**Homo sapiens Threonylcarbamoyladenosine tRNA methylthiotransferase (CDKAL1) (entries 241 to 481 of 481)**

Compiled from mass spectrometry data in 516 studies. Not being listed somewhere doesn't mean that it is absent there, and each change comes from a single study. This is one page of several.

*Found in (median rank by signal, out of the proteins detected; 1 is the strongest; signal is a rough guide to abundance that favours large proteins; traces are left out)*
* SET-2 cells — #3900 of 5900 (1 study)
* LS174T cells — #3900 of 6000 (1 study)
* LNCaP AI cells — #4100 of 6700 (1 study)
* HFFF-TERT fibroblasts — #4200 of 6900 (2 studies, 3900 to 4500)
* PL-21 cells — #3800 of 5700 (1 study)
* SK-MEL-147 cells — #4500 of 8000 (1 study)
* HUVEC — #4700 of 8500 (3 studies, 4000 to 5300)
* mobilized peripheral blood CD34+ cells — #4600 of 8300 (1 study)
* LM3 cells — #3700 of 5300 (1 study)
* AML cells — #3900 of 6000 (3 studies, 2400 to 4000)
* HFFF-TERT fibroblasts (Homo sapiens with Vaccinia virus) — #4200 of 6900 (2 studies, 4000 to 4400)
* TIG-3 cells — #4200 of 6700 (1 study)
* Huh7 cells (Homo sapiens with SARS coronavirus) — #4100 of 6500 (1 study)
* NB4 cells — #3900 of 6000 (1 study)
* leukemic stem/progenitor cells — #4500 of 7800 (1 study)
* RKO cells — #4300 of 7100 (4 studies, 3600 to 4700)
* Huh7 cells (Homo sapiens with MERS coronavirus) — #4200 of 6900 (1 study)
* KG-1a cells — #4000 of 6000 (1 study)
* EOL-1 cells — #4000 of 5900 (1 study)
* SW620 cells — #4400 of 7300 (2 studies, 4100 to 4700)
* GAMG cells — #4300 of 7000 (2 studies, 4100 to 4600)
* granulosa cells — #3900 of 5700 (1 study)
* dermal fibroblasts — #4000 of 5900 (3 studies, 3700 to 5700)
* ovarian clear cell carcinoma cells — #4100 of 6100 (1 study)
* SKOV3-IP1 cells — #4200 of 6300 (1 study)
* umbilical vein endothelial cells — #4200 of 6500 (1 study)
* BJ-5ta cells — #4200 of 6400 (1 study)
* PC-3 cells — #4600 of 7500 (5 studies, 3000 to 5100)
* A549-hACE2 cells (Homo sapiens with Severe acute respiratory syndrome coronavirus 2) — #4300 of 6700 (1 study)
* SW480 cells — #4600 of 7400 (6 studies, 2900 to 5400)
* mesenchymal stem cells — #4400 of 6900 (2 studies, 4000 to 4800)
* Mono-Mac-6 cells — #4100 of 6000 (1 study)
* colon goblet cells — #4400 of 6800 (1 study)
* MelJuSo cells — #4400 of 6700 (1 study)
* liver metastasis — #4500 of 7000 (1 study)
* kidney — #4300 of 6400 (1 study)
* A549-hACE2 cells — #4400 of 6700 (1 study)
* brain endothelial cells — #5000 of 8500 (1 study)
* iPSC-derived dopaminergic neurons — #5100 of 8800 (1 study)
* PSN1 cells — #5200 of 8900 (1 study)
* ovarian tumor — #5000 of 8100 (2 studies, 4900 to 5000)
* OV81.2 cells — #4700 of 7200 (1 study)
* WM239A cells — #4700 of 7200 (1 study)
* metastatic pancreatic ductal adenocarcinoma tumor — #4700 of 7000 (1 study)
* osteoblasts — #4700 of 7100 (1 study)
* iPSC-derived astrocytes (Homo sapiens with JC polyomavirus) — #4900 of 7600 (1 study)
* aortic endothelial cells — #5200 of 8600 (1 study)
* transplanted colon organoids — #4600 of 6700 (1 study)
* iPSC-derived astrocytes — #4700 of 6900 (3 studies, 3700 to 4700)
* prostate cancer organoids — #4800 of 7100 (1 study)
* MCF7 and T47D cells — #4900 of 7400 (1 study)
* liver sinusoidal endothelial cells — #4700 of 6800 (1 study)
* BT-549 cells — #5000 of 7500 (1 study)
* lung — #5700 of 9800 (2 studies, 5200 to 6200)
* MD55A3 cells — #5100 of 7700 (1 study)
* kidney endothelial cells — #5400 of 8500 (1 study)
* liver endothelial cells — #5500 of 8400 (1 study)
* blood outgrowth endothelial cells — #5500 of 8300 (1 study)
* A431 cells — #5300 of 8000 (2 studies, 5200 to 5500)
* endothelial colony forming cells — #5600 of 8300 (1 study)
* head and neck squamous cell carcinoma tumor — #5900 of 9200 (1 study)
* lung endothelial cells — #5700 of 8500 (1 study)
* cardiac endothelial cells — #5800 of 8400 (1 study)
* iPSC-derived macrophages — #6300 of 9100 (1 study)

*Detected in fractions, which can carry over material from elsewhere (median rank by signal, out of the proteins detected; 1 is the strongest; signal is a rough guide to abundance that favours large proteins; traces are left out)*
* HEK293T cells, REEP5-positive ER membrane vesicles — #280 of 3700 (1 study)
* PC-3 cells, membranes — #510 of 4600 (1 study)
* HEK293T cells, SEC61b-positive ER membrane vesicles — #320 of 1700 (1 study)
* K562 cells, mitochondria — #580 of 3100 (1 study)
* lung adenocarcinoma cell lines, membranes — #500 of 2200 (1 study)
* K562 cells, mitochondria insoluble fraction — #650 of 2700 (1 study)
* NB-EBC1 cells, plasma membrane — #1300 of 5000 (1 study)
* glioblastoma cells, mitochondria-associated membranes — #1700 of 7500 (1 study)
* HEK293T cells, microsomes — #1900 of 6400 (1 study)

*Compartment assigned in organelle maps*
* endoplasmic reticulum — Flp-In 293 cells, U2OS cells, HEK293 cells, iNeurons, CFBE41o- cells, A549 cells

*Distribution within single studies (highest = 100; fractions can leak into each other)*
* urinary tract cancer cells 100, bone cancer cell lines 100, biliary tract cancer cell lines 84, upper aerodigestive tract cancer cell lines 75, down to pleura cancer cell lines 41
* induced pluripotent stem cells 100, embryoid bodies 81, foreskin fibroblasts 43
* induced pluripotent stem cells 100, HT-29 cells 62, RKO cells 46
* KG-1 cells 100, HEL92.1.7 cells 82, MM6 cells 61, OCI-AML5 cells 56, down to THP-1 cells 21
* KYSE-270 cells 100, COR-L24 cells 66, TT cells 40, SU.86.86 cells 28
* PNT2 cells membranes 100, SK-BR-3 cells membranes 45, Caco-2 cells membranes 24
* induced pluripotent stem cells 100, iPSC-derived endothelial cells 30, HUVEC 19
* Jurkat cells 100, SK-N-AS cells 63, HEK293T cells 52, CAL-33 cells 50
* HEK293T cells 100, RPE1 cells 77, U2OS cells 74, HCT116 cells 56
* PH5CH hepatocytes 100, Hep3B cells 88, HLE cells 81, HepG2 cells 74, down to SNU-182 cells 31
* NCI-H2030 cells 100, BLM cells 95, Jurkat cells 88, K562 cells 87, down to A431 cells 28
* Panc 10.05 cells 100, PANC-1 cells 92, SW1990 cells 70, MIA PaCa-2 cells 41, down to HPAC cells 13
* K562 cells 100, Jurkat cells 89, HEK293 cells 67, MCF7 cells 62, down to RKO cells 7
* PH5CH-LTm cells 100, PH5CH cells 82, PH5CM-LTb1 cells 81, Hep3B cells 73, down to SNU-182 cells 26
* JHOC-5 cells 100, ES-2 cells 44, NIH:OVCAR-3 cells 38, SK-OV-3 cells 35, down to A2780 cells 23
* K562 cells 100, MOLM-16 cells 56, NOMO-1 cells 44
* fractions of HEK293T cells: REEP5-positive ER membrane vesicles 100, microsomes 13, whole 6
* fractions of HEK293T cells: SEC61b-positive ER membrane vesicles 100, microsomes 20, whole 9

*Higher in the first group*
* ITM2B knockdown vs control, in migrasomes purified from human 786-O renal carcinoma cells: 1.5× (n=3)
* TGS1 knockdown vs control shRNA, in human acute myeloid leukaemia cells: 1.8× (n=3)
* EBV infection (2 days) vs uninfected, in primary B cells isolated from human peripheral blood and cultured: 2.2× (n=3)
* EBV infection (4 days) vs uninfected, in primary B cells isolated from human peripheral blood and cultured: 2.1× (n=3)
* EBV infection (7 days) vs uninfected, in primary B cells isolated from human peripheral blood and cultured: 1.9× (n=3)
* EBV infection (14 days) vs uninfected, in primary B cells isolated from human peripheral blood and cultured: 2.1× (n=3)
* EBV infection (28 days) vs uninfected, in primary B cells isolated from human peripheral blood and cultured: 2.1× (n=3)
* chronic heat stress 39 °C for 4 days vs 37 °C, wild type, in human HEK293T cells: 1.6× (n=3)
* MG132 vs DMSO in complete medium, in human HEK293T cells: 1.9× (n=4)
* MG132 vs DMSO in cysteine-free medium, in human HEK293T cells: 2.6× (n=4)
* iPSC 201B7 vs parental dermal fibroblasts, in human induced pluripotent stem cells 201B7 vs human dermal fibroblasts HDF1388 in culture: 3.4× (n=3)
* day 7 of differentiation vs day 0 iPSCs, in human Ff-I01 iPSCs differentiated into hepatocyte-like cells in 2D culture: 1.6× (n=3)
* day 9 of differentiation vs day 0 iPSCs, in human Ff-I01 iPSCs differentiated into hepatocyte-like cells in 2D culture: 1.4× (n=3)
* day 11 of differentiation vs day 0 iPSCs, in human Ff-I01 iPSCs differentiated into hepatocyte-like cells in 2D culture: 1.4× (n=3)
* hepatocellular carcinoma tumor vs adjacent non-tumor tissue, in liver tissue from patients with hepatocellular carcinoma: 3.2× (n=124)
* lung tumor vs normal tumor-adjacent tissue, in lung tissue of non-small cell lung cancer patients: 1.5× (n=25)
* large cell neuroendocrine carcinoma vs adenocarcinoma, in early-stage non-small cell lung cancer tumours: 1.6× (n=10)
* 3T3-L1A-derived extracellular vesicles (2 µg/ml, 48 h) vs untreated, in human MCF-7 breast cancer cells: 1.5× (n=9)
* signet ring carcinoma cells vs non-cancerous epithelial cells, in laser-microdissected cells from formalin-fixed prostate tissue of a patient with signet ring cell carcinoma: 2.7× (n=3)
* palbociclib 6 days vs 2 days, in human RPE1 cells arrested in G1 with palbociclib: 1.4× (n=3)
* retinoic acid in 10% FBS for 6 days vs undifferentiated, in human SH-SY5Y neuroblastoma cells: 1.7× (n=3)
* TBXT-inhibiting DARPin D4 vs control DARPin E3_5, both with non-targeting sgRNA, in human UM-Chor1 chordoma cells expressing Cas9: 1.5× (n=3)

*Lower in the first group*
* PeS-9 (4 µM, 48 h) vs DMSO vehicle, in human 22Rv1 prostate cancer cells: 2.3× (n=3)
* day 43 vs day 0 of differentiation, in human cerebral organoids derived from stem cells: 1.6× (n=4)
* day 70 vs day 0 of differentiation, in human cerebral organoids derived from stem cells: 1.7× (n=4)
* day 120 vs day 0 of differentiation, in human cerebral organoids derived from stem cells: 1.5× (n=4)
* interferon gamma (600 ng/ml, 48 h) vs DMSO vehicle control, in colorectal cancer patient-derived organoid cells expanded in culture: 1.5× (n=3)
* cortical organoids (IDMA medium) vs undifferentiated iPSCs, in 10-week cortical organoids differentiated from human induced pluripotent stem cells vs human induced pluripotent stem cells (UCLiOO017-A-1 line): 5.2× (n=3)
* Torin vs DMSO, in cultured human cells (FamC set): 1.5× (n=4)
* 14 days of differentiation (PBS) vs undifferentiated, in human neural stem cells differentiated in culture for 14 days vs human neural stem cells in culture: 1.9× (n=3)
* embryoid body differentiation vs undifferentiated stem cells, in embryoid bodies differentiated from human H9 embryonic stem cells vs human H9 embryonic stem cells: 1.3× (n=3)
* embryoid body differentiation vs undifferentiated stem cells, in embryoid bodies differentiated from human HS980 embryonic stem cells vs human HS980 embryonic stem cells: 1.6× (n=3)
* gefitinib-resistant HCC827/GR vs parental HCC827, in human HCC827 lung adenocarcinoma cells: 2× (n=3)
* MRPS27 knockout vs wild type, in human HEK293 cells: 1.7× (n=4)
* PHD2 and GSTP1 double knockout vs control, in human HT29 colorectal cancer cells: 1.9× (n=3)
* replicative senescent vs proliferative, both ATP-supplemented, in NP-40-insoluble fraction of human IMR90 lung fibroblasts: 1.5× (n=4)
* Inflachromene (5 days) vs untreated, in proliferative early-passage human IMR90 lung fibroblasts: 2.2× (n=3)
* induced hepatocytes vs iPSCs, both control, in induced hepatocytes differentiated from human iPSCs in culture vs human induced pluripotent stem cells: 2.3× (n=5)
* Ngn2-induced neurons (18 days) vs hiPSCs, in human hiPSC-derived Ngn2-induced neurons vs human hiPSCs: 2.5× (n=2)
* day 4 vs day 0 of neuronal differentiation, in H9 human embryonic stem cells differentiating into induced neurons by NGN2 induction: 1.7× (n=2)
* day 6 vs day 0 of neuronal differentiation, in H9 human embryonic stem cells differentiating into induced neurons by NGN2 induction: 2× (n=2)
* day 8 vs day 0 of neuronal differentiation, in H9 human embryonic stem cells differentiating into induced neurons by NGN2 induction: 2× (n=2)
* day 10 vs day 0 of neuronal differentiation, in H9 human embryonic stem cells differentiating into induced neurons by NGN2 induction: 2.2× (n=2)
* day 12 vs day 0 of neuronal differentiation, in H9 human embryonic stem cells differentiating into induced neurons by NGN2 induction: 2.3× (n=2)
* 9 days of differentiation vs undifferentiated iPSCs, in human iPSC-derived NGN2-induced glial-free excitatory neurons (igNeurons) differentiated from iPSCs: 2.7× (n=3)
* day 7 of neuronal induction vs undifferentiated iPSCs, in human iPSC-derived cells carrying doxycycline-inducible NGN2, cultured feeder-free: 2.5× (n=3)
* day 14 of neuronal induction vs undifferentiated iPSCs, in human iPSC-derived cells carrying doxycycline-inducible NGN2, cultured feeder-free: 2.4× (n=3)
* day 60 vs day 5 of maturation, cTnC D65A mutant, in human iPSC-derived cardiomyocytes: 12× (n=3)
* iPSC-derived endothelial cells (day 21) vs undifferentiated iPSCs, in human iPSC-derived endothelial cells vs human induced pluripotent stem cells: 3.3× (n=3)
* day 17 of differentiation vs day 0, in human induced pluripotent stem cells differentiated into keratinocytes in culture: 2.7× (n=5)
* day 7 of neuronal differentiation vs undifferentiated iPSCs, in human KOLF2.1J iPSCs differentiated into neurons in culture: 2.5× (n=5)
* day 10 of neuronal differentiation vs undifferentiated iPSCs, in human KOLF2.1J iPSCs differentiated into neurons in culture: 3.3× (n=5)
* day 14 of neuronal differentiation vs undifferentiated iPSCs, in human KOLF2.1J iPSCs differentiated into neurons in culture: 3.5× (n=5)
* day 21 of neuronal differentiation vs undifferentiated iPSCs, in human KOLF2.1J iPSCs differentiated into neurons in culture: 2.9× (n=5)
* day 28 of neuronal differentiation vs undifferentiated iPSCs, in human KOLF2.1J iPSCs differentiated into neurons in culture: 2.9× (n=5)
* day 17 of differentiation vs day 0 iPSCs, in human Ff-I01 iPSCs differentiated into hepatocyte-like cells in 2D culture: 1.7× (n=2)
* day 21 of differentiation vs day 0 iPSCs, in human Ff-I01 iPSCs differentiated into hepatocyte-like cells in 2D culture: 1.9× (n=3)
* PMA vs untreated, in SNORD127-inactivated cells, in human K562 cells with SNORD127 gene inactivated: 1.6× (n=3)
* differentiation day 1 (24 h) vs proliferating myoblasts (day -1), in immortalized human KM155C25 skeletal muscle satellite cells: 1.4× (n=3)
* differentiation day 2 (48 h) vs proliferating myoblasts (day -1), in immortalized human KM155C25 skeletal muscle satellite cells: 1.3× (n=3)
* differentiation day 3 (72 h) vs proliferating myoblasts (day -1), in immortalized human KM155C25 skeletal muscle satellite cells: 1.3× (n=3)
* differentiation day 4 (96 h) vs proliferating myoblasts (day -1), in immortalized human KM155C25 skeletal muscle satellite cells: 1.5× (n=3)
* LNCaP prostate cancer cells vs benign RWPE-1 cells, both in MEM, in human LNCaP prostate cancer cells vs human RWPE-1 benign prostate epithelial cells: 2.7× (n=3)
* compound T (48 h) vs DMSO, in human LNCaP cells: 1.6× (n=3)
* day 15 of differentiation vs day 0, wild type, in human LUHMES cells differentiated towards neurons in culture: 1.7× (n=3)
* STARD7 shRNA knockdown vs control shRNA, in human MCF7 breast cancer cells: 2× (n=3)
* tamoxifen-resistant (TAMR) vs parental, both serum-starved and unstimulated, in human MCF7 breast cancer cells: 1.7× (n=3)
* palbociclib (7 days) vs DMSO, in serum-containing medium, in human MDA-MB-231 breast cancer cells: 2.2× (n=2)
* palbociclib (7 days) vs DMSO, serum-free medium for the last 24 h, in human MDA-MB-231 breast cancer cells: 2.2× (n=3)
* 100 nM crenolanib vs DMSO control, in human MOLM-14 acute myeloid leukemia cells: 1.4× (n=3)
* crenolanib plus HPI-1 combination vs DMSO control, in human MOLM-14 acute myeloid leukemia cells: 1.4× (n=3)
* RMC-7977 (168 h) vs DMSO, in human PANC-1 pancreatic cancer cells: 1.7× (n=3)
* 5 uM brequinar (7 days) vs DMSO, in human PaTu-8902 pancreatic cancer cells: 1.9× (n=3)
* 5 uM brequinar (24 h) vs DMSO, in human PaTu-8988T pancreatic cancer cells: 1.4× (n=3)
* PC3 prostate cancer cells vs benign RWPE-1 cells, both in MEM, in human PC3 prostate cancer cells vs human RWPE-1 benign prostate epithelial cells: 1.6× (n=3)
* compound T (48 h) vs DMSO, in human PC3 cells: 1.6× (n=3)
* β-boswellic acid (50 µM, 48 h) vs untreated, in human PC-3 prostate cancer cells: 1.5× (n=3)
* day 8 vs day 0 of neuronal induction, 2D culture, in human ReNcell neural stem cells differentiated into neurons: 1.6× (n=2)
* day 18 vs day 0 of neuronal induction, 2D culture, in human ReNcell neural stem cells differentiated into neurons: 1.6× (n=2)
* miR-143 mimic vs scrambled control miRNA, in primary human retinal endothelial cells: 1.9× (n=4)
* CTCF degradation by IAA (12 h) vs untreated, in human SEM B-cell acute lymphoblastic leukemia cells carrying an auxin-inducible degron on CTCF: 1.9× (n=3)
* CTCF degradation by IAA (24 h) vs untreated, in human SEM B-cell acute lymphoblastic leukemia cells carrying an auxin-inducible degron on CTCF: 3.1× (n=3)
* CTCF degradation by IAA (48 h) vs untreated, in human SEM B-cell acute lymphoblastic leukemia cells carrying an auxin-inducible degron on CTCF: 4.5× (n=3)
* differentiation for 10 days vs undifferentiated, wild type, in human SH-SY5Y neuroblastoma cells: 1.7× (n=3)
* Semliki Forest virus infection vs mock, in human THP-1 cells: 2.2× (n=4)
* MVA infection (12 h) vs mock-infected (12 h), in PMA-differentiated human THP-1 macrophages: 1.4× (n=2)
* MVA infection with cytosine arabinoside (12 h) vs mock-infected (12 h), in PMA-differentiated human THP-1 macrophages: 1.4× (n=2)
* H2O2 (60 min) vs untreated, in chromatin fraction of human U2OS cells: 1.6× (n=4)
* DON plus prostratin vs untreated, in human U937 promonocytic cells: 1.3× (n=3)
* aging vs control, in human WI-38 fibroblast cells: 3.5×

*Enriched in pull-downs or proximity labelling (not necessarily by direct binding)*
* mycBirA*-Rab11a vs mycBirA* alone, in streptavidin pull-downs from human A2780 ovarian cancer cells expressing mycBirA*: quantified only in Rab11a (n=4)
* mycBirA*-Rab25 vs mycBirA* alone, in streptavidin pull-downs from human A2780 ovarian cancer cells expressing mycBirA*: quantified only in Rab25 (n=4)
* TurboID-KCNK3 pull-down vs YFP or empty-vector control, in streptavidin pull-downs of biotinylated proteins from human cells expressing TurboID constructs: quantified only in TurboID-KCNK3 (n=4)
* RAF1 catalytic domain-TurboID vs GFP-TurboID, both in full medium, in streptavidin pull-downs of biotinylated proteins from human cells with doxycycline-inducible TurboID fusions: 2.4× (n=3)
* TXNDC15-GFP pull-down vs control IP, in GFP pull-downs from human cultured epithelial cells: 42× (n=2)
* anti-PDZD8 immunoprecipitation vs no-antibody control, in immunoprecipitates from DSP-crosslinked human HCT116 cells: quantified only in PDZD8 IP (n=3)
* anti-Protrudin immunoprecipitation vs no-antibody control, in immunoprecipitates from DSP-crosslinked human HCT116 cells: quantified only in Protrudin IP (n=3)
* wild-type iRhom2-3xHA pull-down vs GFP control, in anti-HA immunoprecipitates from human HEK293 cells stably expressing GFP or HA-tagged mouse iRhom2: quantified only in wild-type iRhom2 (n=3)
* wild-type GCase pull-down vs empty vector control, in anti-FLAG pull-downs from human Flp-In T-REx HEK293 cells inducibly expressing V5-FLAG-tagged GCase or empty vector: 5.3× (n=2)
* E326K GCase pull-down vs empty vector control, in anti-FLAG pull-downs from human Flp-In T-REx HEK293 cells inducibly expressing V5-FLAG-tagged GCase or empty vector: 4.6× (n=2)
* L444P GCase pull-down vs empty vector control, in anti-FLAG pull-downs from human Flp-In T-REx HEK293 cells inducibly expressing V5-FLAG-tagged GCase or empty vector: 4.7× (n=2)
* TurboID-CFTR WT pull-down vs non-transfected cells, in streptavidin pull-downs of biotinylated proteins from human HEK293 cells: quantified only in TurboID-CFTR WT (n=4)
* SLC12A6 pull-down vs GFP-SH control pull-down, in Strep-Tactin pull-downs from human HEK293 cells with doxycycline-induced tagged protein expression: 13× (n=2)
* SLC6A8 wild-type pull-down vs GFP alone, in Strep-Tactin pull-downs from human HEK293 Jump-In cells expressing Strep-HA tagged bait: 20× (n=2)
* GlcNAz labeling vs no GlcNAz, in GlcNAz click-chemistry pull-downs from human HEK293T cells: 5.3× (n=3)
* anti-TOMM20 antibody vs control IgG, in antibody-guided proximity-labeling pull-downs from human HEK293T cells: 7.8× (n=3)
* HA-ACKR3 pull-down vs empty plasmid mock pull-down, in anti-HA pull-downs from human HEK293T cells transiently transfected with plasmid: 6.6× (n=3)
* ALFA-calnexin pull-down vs empty vector pull-down, in anti-ALFA pull-downs from human HEK293T CNX knockout cells: quantified only in ALFA-CNX (n=3)
* ZDHHC15(Y184G) vs wild-type ZDHHC15, both labelled with 20-cPr probe, in probe-labelled, click-enriched proteins from human HEK293T cells overexpressing ZDHHC15: quantified only in Y184G mutant (n=4)
* ZDHHC20(Y181G) vs wild-type ZDHHC20, both labelled with 18-Bz probe, in probe-labelled, click-enriched proteins from human HEK293T cells overexpressing ZDHHC20: 7.4× (n=4)
* Af1521 beads vs empty beads, with macrodomain 1 mutant PARP14 expressed, in Af1521 macrodomain pull-downs from human HEK293T cells expressing YFP-PARP14 vs empty control-bead pull-downs from human HEK293T cells expressing YFP-PARP14: 2.2× (n=5, technical repeats)
* PLD3-FLAG pull-down vs untagged PLD3 control, in anti-FLAG pull-downs from human HEK293T cells co-expressing PLD3 and FICD: quantified only in PLD3-FLAG bait (n=3)
* ER-tag anti-HA IP vs control-tag IP, in human HEK293T cells expressing EMC3-mScarlet epitope-tag constructs: 27× (n=3)
* TurboID-TMEM120A vs TurboID-NES, in streptavidin pull-downs from ER membrane fractions of human HEK293T cells treated with oleic acid: 4.7× (n=3)
* EPHA2-BirA*-FLAG BioID vs YFP-BirA*-FLAG control, in streptavidin pull-downs from human HEK293 T-REx cells expressing BirA*-FLAG fusions, induced with tetracycline and treated with biotin: 6.2× (n=3)
* IRE1α-TurboID vs V5-TurboID control, both with DMSO, in streptavidin pull-downs of biotinylated proteins from human HMC-1.2 mast cell leukemia cells expressing IRE1α-TurboID vs streptavidin pull-downs of biotinylated proteins from human HMC-1.2 mast cell leukemia cells expressing V5-TurboID: quantified only in IRE1a DMSO (n=3)
* IRE1α-TurboID vs V5-TurboID control, both with tunicamycin, in streptavidin pull-downs of biotinylated proteins from human HMC-1.2 mast cell leukemia cells expressing IRE1α-TurboID vs streptavidin pull-downs of biotinylated proteins from human HMC-1.2 mast cell leukemia cells expressing V5-TurboID: 11× (n=3)
* IRE1β-TurboID vs V5-TurboID control, both with DMSO, in streptavidin pull-downs of biotinylated proteins from human HMC-1.2 mast cell leukemia cells expressing IRE1β-TurboID vs streptavidin pull-downs of biotinylated proteins from human HMC-1.2 mast cell leukemia cells expressing V5-TurboID: quantified only in IRE1b DMSO (n=3)
* IRE1β-TurboID vs V5-TurboID control, both with tunicamycin, in streptavidin pull-downs of biotinylated proteins from human HMC-1.2 mast cell leukemia cells expressing IRE1β-TurboID vs streptavidin pull-downs of biotinylated proteins from human HMC-1.2 mast cell leukemia cells expressing V5-TurboID: 7.7× (n=3)
* mEGFP-SEC22B pull-down vs mEGFP alone pull-down, in GFP-Trap pull-downs from lentivirally transduced human HUVECs: quantified only in SEC22B-GFP (n=3)
* EV RNA-tagged pull-down vs control, 3 h co-incubation, in RNA-binding protein pull-downs from human Jurkat T cells co-incubated with EVs from RBE cells: 3.6× (n=3)
* APH1A-miniTurbo pull-down vs GFP-miniTurbo, both DMSO, in streptavidin pull-downs of miniTurbo proximity labelling in human KBM7 cells: 5.4× (n=3)
* IRE1β-FLAG pull-down vs control without transgene, in anti-FLAG pull-downs from human LS174T colon epithelial cells: quantified only in IRE1β-FLAG (n=3)
* STA-181 probe vs DMSO, in avidin pull-downs of clicked proteomes from human MDA-MB-468 breast cancer cells: quantified only in probe (n=4)
* MCAM-BirA*-HA pull-down vs Lyn11-BirA*-HA pull-down, in BioID streptavidin pull-downs from human melanoma cells: 5.9× (n=3)
* ZDHHC20(Y181G) vs wild-type ZDHHC20, both labelled with 18-Bz probe, in probe-labelled, click-enriched proteins from human PANC-1 cells overexpressing ZDHHC20: quantified only in Y181G mutant (n=4)
* OB-b3 probe (1 µM) vs null probe (20 µM), in biotin-azide Neutravidin pull-downs of photo-crosslinked probe-labelled proteins from human SJSA-1 cells: quantified only in OB-b3 probe (n=4)
* OP-1 probe (10 µM) vs null probe (20 µM), in biotin-azide Neutravidin pull-downs of photo-crosslinked probe-labelled proteins from human SJSA-1 cells: quantified only in OP-1 probe (n=4)
* probe PP-2 vs parent compound without probe, in biotin-neutravidin enrichments of photo-crosslinked, clicked proteins from human SJSA-1 osteosarcoma cells: quantified only in probe (n=4)
* Env BioID vs negative control, in BioID proximity-labelled proteins from human T-REx HEK293 cells: 7.6× (n=4)
* NS4A BioID vs negative control, in BioID proximity-labelled proteins from human T-REx HEK293 cells: 14× (n=4)
* NS4B BioID vs negative control, in BioID proximity-labelled proteins from human T-REx HEK293 cells: 7.8× (n=4)

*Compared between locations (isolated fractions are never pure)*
* membrane/organelle fraction vs cytosol, resting cells, in Homo sapiens CD4+ T cells: 2.9× higher (n=3)
* fibroblasts vs iPSCs, in Homo sapiens: 2.3× lower (n=3)
* foreskin fibroblasts vs H9 embryonic stem cells, in Homo sapiens: 1.5× lower (n=3)
* foreskin fibroblasts vs HS980 embryonic stem cells, in Homo sapiens: 1.7× lower (n=3)
* microsomes vs cell lysate, in human HEK293T cells expressing cleavable epitope-tagged REEP5: 1.8× higher (n=3)
* microsomes vs cell lysate, in human HEK293T cells expressing cleavable epitope-tagged SEC61b: 2× higher (n=3)
* HT-29 cells vs iPSCs, in Homo sapiens: 1.6× lower (n=3)
* HUVECs vs iPSCs, in Homo sapiens: 5.3× lower (n=3)
* hiPS cells vs HEK293 cells, both carrying inducible KRAB-dCas9, in Homo sapiens: 3.2× higher (n=3)
* ductal organoids vs exocrine tissue, in Homo sapiens: 34× lower (n=2)
* RKO cells vs iPSCs, in Homo sapiens: 2.2× lower (n=3)

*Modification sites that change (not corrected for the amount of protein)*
* S446 phosphorylation (Q5VV42): 10% serum (10 min) vs untreated, in human BT-474 cells: 1.8× lower (n=4)
* S446 phosphorylation (Q5VV42): DYRK1A(WT)-SFB overexpression vs parental, in human RPE-1 retinal pigment epithelial cells: 1.5× higher (n=4)
* S446 phosphorylation (Q5VV42): kinase-dead DYRK1A(K188R)-SFB vs wild-type DYRK1A-SFB overexpression, in human RPE-1 retinal pigment epithelial cells: 1.3× lower (n=4)
* S449 phosphorylation (Q5VV42): 10% serum (10 min) vs untreated, in human DLD-1 cells: 39× lower (n=4)
* T400 phosphorylation (Q5VV42): 10% serum (10 min) vs untreated, in human DLD-1 cells: 7.1× higher (n=4)
* T499 phosphorylation (Q5VV42): 30 min anti-IgM stimulation vs unstimulated, both with DMSO solvent, in human BL-2 Burkitt lymphoma cells: 1.8× lower (n=2)